## Dexpanthenol

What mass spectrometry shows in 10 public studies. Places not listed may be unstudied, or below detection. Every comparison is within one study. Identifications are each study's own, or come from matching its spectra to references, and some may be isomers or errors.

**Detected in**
skin (Homo sapiens) — 1 study
jejunum lumen (Homo sapiens) — 1 study
bike and helmet surfaces (microbial community) — 1 study
coastal seawater (microbial community) — 1 study
built environment surfaces (microbial community with Homo sapiens) — 1 study
river water (microbial community) — 1 study
built environment surfaces (microbial community) — 1 study
small intestine lumen (microbial community with Homo sapiens) — 1 study
stool (microbial community with Homo sapiens) — 1 study
feces (microbial community with Homo sapiens) — 1 study

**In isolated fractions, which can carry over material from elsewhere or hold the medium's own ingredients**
coastal seawater, dissolved organic matter (microbial community) — 1 study